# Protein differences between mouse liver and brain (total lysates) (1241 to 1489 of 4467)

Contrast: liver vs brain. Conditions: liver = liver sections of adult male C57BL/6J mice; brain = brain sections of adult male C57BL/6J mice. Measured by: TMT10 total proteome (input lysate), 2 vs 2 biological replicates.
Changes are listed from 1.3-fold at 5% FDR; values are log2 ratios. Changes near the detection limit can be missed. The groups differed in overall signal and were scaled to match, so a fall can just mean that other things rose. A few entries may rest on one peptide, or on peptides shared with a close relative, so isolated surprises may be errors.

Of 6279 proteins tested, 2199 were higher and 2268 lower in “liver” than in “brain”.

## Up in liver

| gene | protein id | protein | log2 ratio |
| --- | --- | --- | --- |
| Itga9 | B8JK39 | Integrin alpha-9 | +2.0 |
| Dhrs11 | Q3U0B3 | Dehydrogenase/reductase SDR family member 11 | +2.0 |
| Lypla1 | D3YUG4 | Acyl-protein thioesterase 1 | +1.9 |
| Nqo2 | Q9JI75 | Ribosyldihydronicotinamide dehydrogenase [quinone] | +1.9 |
| Rpl10a | Q5XJF6 | Ribosomal protein | +1.9 |
| Slc35c1 | Q8BLX4 | GDP-fucose transporter 1 | +1.9 |
| D3YYL7 | D3YYL7 | Protein Gm10126 | +1.9 |
| Helz2 | A2AS03 | Helicase with zinc finger domain 2 | +1.9 |
| Ptpn6 | P29351 | Tyrosine-protein phosphatase non-receptor type 6 | +1.9 |
| Pcx | E9QPD7 | Pyruvate carboxylase | +1.9 |
| Phyhd1 | A0A0R4J137 | Phytanoyl-CoA dioxygenase domain-containing protein 1 | +1.9 |
| Azgp1 | Q64726 | Zinc-alpha-2-glycoprotein | +1.9 |
| Adhfe1 | A0A087WRE7 | Hydroxyacid-oxoacid transhydrogenase, mitochondrial | +1.9 |
| Zc3hav1 | D3Z5I1 | Zinc finger CCCH-type antiviral protein 1 | +1.9 |
| Amacr | O09174 | Alpha-methylacyl-CoA racemase | +1.9 |
| Rpl26 | P61255 | Large ribosomal subunit protein uL24 | +1.9 |
| Idi1 | P58044 | Isopentenyl-diphosphate Delta-isomerase 1 | +1.9 |
| Mocs1 | Q5RKZ7 | Molybdenum cofactor biosynthesis protein 1 | +1.9 |
| C6 | E9Q6D8 | Complement component C6 | +1.9 |
| Man2b2 | O54782 | Epididymis-specific alpha-mannosidase | +1.9 |
| Rpn2 | Q9DBG6 | Dolichyl-diphosphooligosaccharide--protein glycosyltransferase subunit 2 | +1.9 |
| Rps3a | P97351 | Small ribosomal subunit protein eS1 | +1.9 |
| Col6a1 | Q04857 | Collagen alpha-1(VI) chain | +1.9 |
| Dgat1 | Q54AA6 | O-acyltransferase | +1.9 |
| Akap1 | O08715 | A-kinase anchor protein 1, mitochondrial | +1.9 |
| Mia3 | J3KMH5 | Melanoma inhibitory activity protein 3 | +1.9 |
| Ccdc58 | E9Q4B5 | Coiled-coil domain-containing protein 58 | +1.9 |
| Galt | A2AMS2 | Galactose-1-phosphate uridylyltransferase | +1.9 |
| Tspan4 | Q4FJW7 | Tetraspanin | +1.9 |
| Eef1a1 | P10126 | Elongation factor 1-alpha 1 | +1.9 |
| Fbxw11 | Q5SRY7 | F-box/WD repeat-containing protein 11 | +1.9 |
| Hsd17b11 | Q9EQ06 | Estradiol 17-beta-dehydrogenase 11 | +1.9 |
| Tap1 | P21958 | Antigen peptide transporter 1 | +1.9 |
| Cpne3 | Q8BT60 | Copine-3 | +1.9 |
| Dbt | P53395 | Lipoamide acyltransferase component of branched-chain alpha-keto acid dehydrogenase complex, mitochondrial | +1.9 |
| Alad | P10518 | Delta-aminolevulinic acid dehydratase | +1.9 |
| Itih2 | G3X977 | Inter-alpha trypsin inhibitor, heavy chain 2 | +1.9 |
| Ldlr | P35951 | Low-density lipoprotein receptor | +1.9 |
| Sel1l3 | Q80TS8 | Protein sel-1 homolog 3 | +1.9 |
| Rab43 | Q0PD10 | RIKEN cDNA 1810048P08, isoform CRA_c | +1.9 |
| Sgpl1 | Q8R0X7 | Sphingosine-1-phosphate lyase 1 | +1.9 |
| Cyp2u1 | Q9CX98 | Cytochrome P450 2U1 | +1.9 |
| Cyp4a14 | O35728 | Cytochrome P450 4A14 | +1.9 |
| Rpl18a | P62717 | Large ribosomal subunit protein eL20 | +1.9 |
| Epb41l5 | Q8BGS1 | Band 4.1-like protein 5 | +1.9 |
| Blvrb | Q3U6G1 | Biliverdin reductase B (Flavin reductase (NADPH)) | +1.9 |
| Lgals3 | P16110 | Galectin-3 | +1.9 |
| Ctsf | Q9R013 | Cathepsin F | +1.9 |
| Hsp90b1 | P08113 | Endoplasmin | +1.9 |
| Mmut | P16332 | Methylmalonyl-CoA mutase, mitochondrial | +1.9 |
| Slc39a14 | Q75N73 | Metal cation symporter ZIP14 | +1.9 |
| Nsdhl | Q3US15 | NAD(P) dependent steroid dehydrogenase-like | +1.9 |
| Col1a1 | P11087 | Collagen alpha-1(I) chain | +1.9 |
| Cd300lg | Q1ERP8 | CMRF35-like molecule 9 | +1.9 |
| Stab1 | G3X973 | Stabilin 1, isoform CRA_a | +1.9 |
| Sigmar1 | O55242 | Sigma non-opioid intracellular receptor 1 | +1.9 |
| Pkp2 | Q9CQ73 | Plakophilin-2 | +1.9 |
| Por | P37040 | NADPH--cytochrome P450 reductase | +1.9 |
| Ccs | Q543K2 | Copper chaperone for superoxide dismutase | +1.9 |
| Nox4 | Q9JHI8 | NADPH oxidase 4 | +1.9 |
| Ctss | F6WR04 | Cathepsin S | +1.9 |
| Ybx1 | P62960 | Y-box-binding protein 1 | +1.9 |
| Acaa2 | Q8BWT1 | 3-ketoacyl-CoA thiolase, mitochondrial | +1.8 |
| Prdx4 | O08807 | Peroxiredoxin-4 | +1.8 |
| Gsto1 | O09131 | Glutathione S-transferase omega-1 | +1.8 |
| Tmem214 | Q8BM55 | Transmembrane protein 214 | +1.8 |
| Thnsl2 | Q80W22 | Threonine synthase-like 2 | +1.8 |
| Dnajc3 | Q3UFV9 | DnaJ (Hsp40) homolog, subfamily C, member 3 | +1.8 |
| Bco2 | Q3KNZ2 | Beta,beta-carotene 9',10'-oxygenase | +1.8 |
| Agl | F8VPN4 | Protein Agl | +1.8 |
| Serpinc1 | P32261 | Antithrombin-III | +1.8 |
| Dsg2 | O55111 | Desmoglein-2 | +1.8 |
| Cmbl | Q8R1G2 | Carboxymethylenebutenolidase homolog | +1.8 |
| Gstt1 | Q64471 | Glutathione S-transferase theta-1 | +1.8 |
| Gamt | O35969 | Guanidinoacetate N-methyltransferase | +1.8 |
| Ppfibp2 | G3X957 | Liprin-beta-2 | +1.8 |
| Cog1 | Q9Z160 | Conserved oligomeric Golgi complex subunit 1 | +1.8 |
| Fads6 | Q80UG1 | Fatty acid desaturase 6 | +1.8 |
| Rps2 | P25444 | Small ribosomal subunit protein uS5 | +1.8 |
| Txndc5 | E9PXX7 | Thioredoxin domain-containing protein 5 | +1.8 |
| Ufl1 | Q8CCJ3 | E3 UFM1-protein ligase 1 | +1.8 |
| Grhpr | Q3T9Z2 | Glyoxylate reductase/hydroxypyruvate reductase | +1.8 |
| Bche | Q03311 | Cholinesterase | +1.8 |
| Ugt2b37 | Q8VCN3 | UDP-glucuronosyltransferase | +1.8 |
| A0A140T8T3 | A0A140T8T3 | Protein Rps18-ps3 | +1.8 |
| Myo1b | P46735 | Unconventional myosin-Ib | +1.8 |
| Cyp2j5 | O54749 | Cytochrome P450 2J5 | +1.8 |
| Rbks | Q8R1Q9 | Ribokinase | +1.8 |
| Ces1c | P23953 | Carboxylesterase 1C | +1.8 |
| Mtarc2 | Q922Q1 | Mitochondrial amidoxime reducing component 2 | +1.8 |
| Rpl37a | P61514 | Large ribosomal subunit protein eL43 | +1.8 |
| Apoa4 | P06728 | Apolipoprotein A-IV | +1.8 |
| Gusb | P12265 | Beta-glucuronidase | +1.8 |
| Cpt1a | P97742 | Carnitine O-palmitoyltransferase 1, liver isoform | +1.8 |
| Gstk1 | Q9DCM2 | Glutathione S-transferase kappa 1 | +1.8 |
| Urod | P70697 | Uroporphyrinogen decarboxylase | +1.8 |
| Tfr2 | Q9JKX3 | Transferrin receptor protein 2 | +1.8 |
| Mfsd4b1 | Q8VCV9 | Sodium-dependent glucose transporter 1A | +1.8 |
| Cyp51a1 | Q8K0C4 | Lanosterol 14-alpha demethylase | +1.8 |
| Rpl6 | P47911 | Large ribosomal subunit protein eL6 | +1.8 |
| Nostrin | Q6WKZ7 | Nostrin | +1.8 |
| Lgals3bp | Q07797 | Galectin-3-binding protein | +1.8 |
| Hyou1 | Q9JKR6 | Hypoxia up-regulated protein 1 | +1.8 |
| Fdft1 | P53798 | Squalene synthase | +1.8 |
| Rps15a | F8WJ41 | 40S ribosomal protein S15a | +1.8 |
| Calr | B2MWM9 | Calreticulin | +1.8 |
| Lmf1 | Q3U3R4 | Lipase maturation factor 1 | +1.8 |
| Pex11a | Q9Z211 | Peroxisomal membrane protein 11A | +1.8 |
| Dcaf11 | Q91VU6 | DDB1- and CUL4-associated factor 11 | +1.8 |
| Tap2 | P36371 | Antigen peptide transporter 2 | +1.8 |
| Iah1 | Q9DB29 | Isoamyl acetate-hydrolyzing esterase 1 homolog | +1.8 |
| Sp100 | E9QA05 | Nuclear autoantigen Sp-100 | +1.8 |
| Rpl3 | P27659 | Large ribosomal subunit protein uL3 | +1.8 |
| Ascc2 | Q91WR3 | Activating signal cointegrator 1 complex subunit 2 | +1.8 |
| Rigi | Q6Q899 | Antiviral innate immune response receptor RIG-I | +1.8 |
| Lss | Q8BLN5 | Lanosterol synthase | +1.8 |
| Pdia3 | P27773 | Protein disulfide-isomerase A3 | +1.8 |
| Rpl36a | P83882 | Large ribosomal subunit protein eL42 | +1.8 |
| Nfic | P70255 | Nuclear factor 1 C-type | +1.8 |
| Tgfbi | A1L353 | Transforming growth factor, beta induced | +1.8 |
| Cabs1 | Q8C633 | Calcium-binding and spermatid-specific protein 1 | +1.7 |
| Ctnna1 | P26231 | Catenin alpha-1 | +1.7 |
| Spcs2 | A0A140LHG8 | Signal peptidase complex subunit 2 | +1.7 |
| Scarb2 | O35114 | Lysosome membrane protein 2 | +1.7 |
| Rpl35 | Q6ZWV7 | Large ribosomal subunit protein uL29 | +1.7 |

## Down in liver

| gene name | protein id | description | log2 ratio |
| --- | --- | --- | --- |
| Cd34 | Q64314 | Hematopoietic progenitor cell antigen CD34 | -2.3 |
| Slc4a8 | Q8JZR6 | Electroneutral sodium bicarbonate exchanger 1 | -2.3 |
| Ccdc85a | E0CX32 | Coiled-coil domain-containing protein 85A | -2.3 |
| Pllp | Q9DCU2 | Plasmolipin | -2.3 |
| Prmt8 | Q6PAK3 | Protein arginine N-methyltransferase 8 | -2.3 |
| Syt5 | Q9R0N5 | Synaptotagmin-5 | -2.3 |
| Abhd10 | F6X5P5 | Mycophenolic acid acyl-glucuronide esterase, mitochondrial | -2.3 |
| Setd7 | Q8VHL1 | Histone-lysine N-methyltransferase SETD7 | -2.3 |
| Gpsm1 | F6SX81 | G-protein-signaling modulator 1 | -2.3 |
| Specc1 | A0A0J9YTU3 | Cytospin-B | -2.3 |
| Entpd2 | O55026 | Ectonucleoside triphosphate diphosphohydrolase 2 | -2.3 |
| Ppp2cb | P62715 | Serine/threonine-protein phosphatase 2A catalytic subunit beta isoform | -2.3 |
| Ntng2 | A2AKX2 | Netrin-G2 | -2.3 |
| Inpp4a | D3YUD3 | Type I inositol 3,4-bisphosphate 4-phosphatase | -2.2 |
| Tmem163 | Q8C996 | Transmembrane protein 163 | -2.2 |
| Fgf13 | B1AU20 | Fibroblast growth factor | -2.2 |
| Slc12a2 | E9QM38 | Solute carrier family 12 member 2 | -2.2 |
| 2010300C02Rik | E9Q3M9 | Protein 2010300C02Rik | -2.2 |
| Comtd1 | H3BJ37 | Catechol O-methyltransferase domain-containing protein 1 | -2.2 |
| Strip2 | Q8C9H6 | Striatin-interacting proteins 2 | -2.2 |
| Prrt1 | A2CG20 | Proline-rich transmembrane protein 1 | -2.2 |
| Klc1 | E9Q7C9 | Kinesin light chain 1 | -2.2 |
| Hsdl1 | Q8BTX9 | Inactive hydroxysteroid dehydrogenase-like protein 1 | -2.2 |
| Trappc14 | Q3UTZ3 | Trafficking protein particle complex subunit 14 | -2.2 |
| Capn5 | O08688 | Calpain-5 | -2.2 |
| Dip2b | Q3UH60 | Disco-interacting protein 2 homolog B | -2.2 |
| Rab31 | Q3TXV4 | RAB31, member RAS oncogene family | -2.2 |
| Rtn4 | Q99P72 | Reticulon-4 | -2.2 |
| Mblac2 | Q8BL86 | Acyl-coenzyme A thioesterase MBLAC2 | -2.2 |
| Slc17a7 | Q3TXX4 | Vesicular glutamate transporter 1 | -2.2 |
| Them6 | Q80ZW2 | Protein THEM6 | -2.2 |
| Cd99l2 | A2AP74 | CD99 antigen-like protein 2 | -2.2 |
| Nfat5 | Q9WV30 | Nuclear factor of activated T-cells 5 | -2.2 |
| Calm1 | P62204 | Calmodulin | -2.2 |
| Cpne9 | A0A0R4J0J1 | Copine-9 | -2.2 |
| Tacc1 | F8VQ95 | Transforming acidic coiled-coil-containing protein 1 | -2.2 |
| Clasp2 | E9Q8N5 | CLIP-associating protein 2 | -2.2 |
| Elmo1 | Q8BPU7 | Engulfment and cell motility protein 1 | -2.2 |
| Pde2a | Q922S4 | cGMP-dependent 3',5'-cyclic phosphodiesterase | -2.2 |
| Gpm6a | P35802 | Neuronal membrane glycoprotein M6-a | -2.2 |
| Cep170b | Q80U49 | Centrosomal protein of 170 kDa protein B | -2.2 |
| Crtac1 | Q8R555 | Cartilage acidic protein 1 | -2.2 |
| Lrrc4c | Q8C031 | Leucine-rich repeat-containing protein 4C | -2.2 |
| Slc12a6 | Q3V0N8 | Solute carrier family 12 member 6 | -2.2 |
| Abi1 | B7ZCU0 | Abl interactor 1 | -2.2 |
| Gnpda2 | D3YWR1 | Glucosamine-6-phosphate isomerase | -2.2 |
| Kcnq2 | A0A0G2JFQ2 | Potassium voltage-gated channel subfamily KQT member 2 | -2.2 |
| Prickle2 | A7YQ68 | Prickle-like 2 (Drosophila) | -2.2 |
| Wnk3 | Q80XP9 | Serine/threonine-protein kinase WNK3 | -2.2 |
| Tubb5 | P99024 | Tubulin beta-5 chain | -2.2 |
| Hspa4l | A0A0N4SVU2 | Heat shock 70 kDa protein 4L | -2.2 |
| Plin4 | O88492 | Perilipin-4 | -2.2 |
| Ywhah | P68510 | 14-3-3 protein eta | -2.2 |
| Slc8a1 | G3X9J1 | Sodium/calcium exchanger 1 | -2.2 |
| Phf24 | Q80TL4 | PHD finger protein 24 | -2.2 |
| Shisa7 | F6T9T6 | Protein shisa-7 | -2.2 |
| Cirbp | K4DI65 | Cold inducible RNA binding protein, isoform CRA_a | -2.2 |
| Bace1 | F6TV37 | Beta-secretase 1 | -2.2 |
| Tanc2 | A2A690 | Protein TANC2 | -2.2 |
| Myh10 | Q5SV64 | Myosin-10 | -2.2 |
| Rap1gap | A2ALS5 | Rap1 GTPase-activating protein 1 | -2.2 |
| Cep76 | Q0VEJ0 | Centrosomal protein of 76 kDa | -2.2 |
| Hspa2 | P17156 | Heat shock-related 70 kDa protein 2 | -2.2 |
| Usp11 | Q99K46 | Ubiquitin carboxyl-terminal hydrolase 11 | -2.2 |
| Ppfia3 | P60469 | Liprin-alpha-3 | -2.2 |
| D430041D05Rik | D3YZ21 | Protein D430041D05Rik | -2.2 |
| Plxnb1 | Q8CJH3 | Plexin-B1 | -2.2 |
| Arhgap26 | E9QAQ3 | Rho GTPase-activating protein 26 | -2.2 |
| Epn3 | Q91W69 | Epsin-3 | -2.2 |
| Pitpnm1 | O35954 | Membrane-associated phosphatidylinositol transfer protein 1 | -2.2 |
| Spred1 | Q924S8 | Sprouty-related, EVH1 domain-containing protein 1 | -2.2 |
| Rph3a | P47708 | Rabphilin-3A | -2.2 |
| Sfxn4 | D6RHK7 | Sideroflexin-4 | -2.2 |
| Cttnbp2 | B9EJA2 | Cortactin-binding protein 2 | -2.2 |
| Stxbp5l | Q5DQR4 | Syntaxin-binding protein 5-like | -2.2 |
| Nrxn1 | E0CY11 | Neurexin-1 | -2.2 |
| Igsf21 | Q7TNR6 | Immunoglobulin superfamily member 21 | -2.2 |
| Iqsec1 | E9PUA3 | IQ motif and SEC7 domain-containing protein 1 | -2.2 |
| Eif5a2 | Q8BGY2 | Eukaryotic translation initiation factor 5A-2 | -2.2 |
| Ntrk3 | A0A0A6YWF9 | Tyrosine-protein kinase receptor | -2.2 |
| Akap12 | Q9WTQ5 | A-kinase anchor protein 12 | -2.2 |
| Bub1 | A2APR8 | Mitotic checkpoint serine/threonine-protein kinase BUB1 | -2.2 |
| Ptk2b | E9Q2A6 | Protein-tyrosine kinase 2-beta | -2.2 |
| Srgap1 | D3YZW1 | SLIT-ROBO Rho GTPase-activating protein 1 | -2.2 |
| Gria4 | G5E863 | Glutamate receptor 4 | -2.2 |
| Gabrb3 | F6ZYH6 | Gamma-aminobutyric acid receptor subunit beta-3 | -2.2 |
| Camkk1 | B1AUD3 | Calcium/calmodulin-dependent protein kinase kinase 1 | -2.2 |
| Sptan1 | A3KGU7 | Spectrin alpha chain, non-erythrocytic 1 | -2.1 |
| Ttc7b | E9Q6P5 | Tetratricopeptide repeat protein 7B | -2.1 |
| Pdpr | Q7TSQ8 | Pyruvate dehydrogenase phosphatase regulatory subunit, mitochondrial | -2.1 |
| Ptbp2 | Q91Z31 | Polypyrimidine tract-binding protein 2 | -2.1 |
| Frs2 | Q8C180 | Fibroblast growth factor receptor substrate 2 | -2.1 |
| Ubash3b | Q8BGG7 | Ubiquitin-associated and SH3 domain-containing protein B | -2.1 |
| Ttpal | A2A5I7 | Alpha-tocopherol transfer protein-like | -2.1 |
| Slc25a12 | Q8BH59 | Electrogenic aspartate/glutamate antiporter SLC25A12, mitochondrial | -2.1 |
| Usp46 | D3YVU0 | Ubiquitin carboxyl-terminal hydrolase 46 | -2.1 |
| Gnb2 | E9QKR0 | Guanine nucleotide-binding protein G(I)/G(S)/G(T) subunit beta-2 | -2.1 |
| Inpp4b | E9PVM1 | Type II inositol 3,4-bisphosphate 4-phosphatase | -2.1 |
| Ppp2ca | P63330 | Serine/threonine-protein phosphatase 2A catalytic subunit alpha isoform | -2.1 |
| Kcnc2 | E9QLW0 | Potassium voltage-gated channel subfamily C member 2 | -2.1 |
| Itpr1 | P11881 | Inositol 1,4,5-trisphosphate-gated calcium channel ITPR1 | -2.1 |
| Pak5 | Q8C015 | Serine/threonine-protein kinase PAK 5 | -2.1 |
| Exog | E9PZS5 | Nuclease EXOG, mitochondrial | -2.1 |
| Iglon5 | Q8HW98 | IgLON family member 5 | -2.1 |
| Atp5mj | P56379 | ATP synthase F(0) complex subunit j, mitochondrial | -2.1 |
| Mcoln1 | Q99J21 | Mucolipin-1 | -2.1 |
| Git1 | Q5F258 | ARF GTPase-activating protein GIT1 | -2.1 |
| Eef1a2 | P62631 | Elongation factor 1-alpha 2 | -2.1 |
| Tenm1 | A2ANL9 | Teneurin-1 | -2.1 |
| Pygm | Q9WUB3 | Glycogen phosphorylase, muscle form | -2.1 |
| Slc4a10 | B1AWV9 | Anion exchange protein | -2.1 |
| Sept11 | A0A0J9YTY0 | Septin-11 | -2.1 |
| Atp2a3 | B1ATS4 | Calcium-transporting ATPase | -2.1 |
| Kbtbd11 | Q8BNW9 | Kelch repeat and BTB domain-containing protein 11 | -2.1 |
| Emb | P21995 | Embigin | -2.1 |
| Ywhag | A8IP69 | 14-3-3 protein gamma | -2.1 |
| Adcy8 | P97490 | Adenylate cyclase type 8 | -2.1 |
| Fam177a1 | Q8BR63 | Protein FAM177A1 | -2.1 |
| Plcb4 | Q91UZ1 | Phosphoinositide phospholipase C | -2.1 |
| Cacna1e | A0A087WS83 | Voltage-dependent R-type calcium channel subunit alpha-1E | -2.1 |
| Gda | Q548F2 | Guanine deaminase | -2.1 |
| Sptbn1 | Q62261 | Spectrin beta chain, non-erythrocytic 1 | -2.1 |
| Cpe | Q00493 | Carboxypeptidase E | -2.1 |
| Sms | P97355 | Spermine synthase | -2.1 |